**accA (Acetyl-coenzyme A carboxylase carboxyl transferase subunit alpha) in Staphylococcus aureus**

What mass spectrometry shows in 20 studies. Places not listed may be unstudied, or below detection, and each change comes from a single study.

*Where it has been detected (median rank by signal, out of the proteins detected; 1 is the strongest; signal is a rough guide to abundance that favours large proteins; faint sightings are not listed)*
cultured cells | rank 460 of 1400 (19 studies, middle half 380 to 530)

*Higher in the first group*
crizotinib (0.5x MIC, 2 h) vs untreated — S. aureus Newman cultured in TSB — 1.9× (n=3)

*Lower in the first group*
6 h vs 3 h of growth — secreted proteins from Staphylococcus aureus USA300 LAC cultures grown in TSB — 2.1× (n=4)
16 h vs 3 h of growth — secreted proteins from Staphylococcus aureus USA300 LAC cultures grown in TSB — 1.9× (n=4)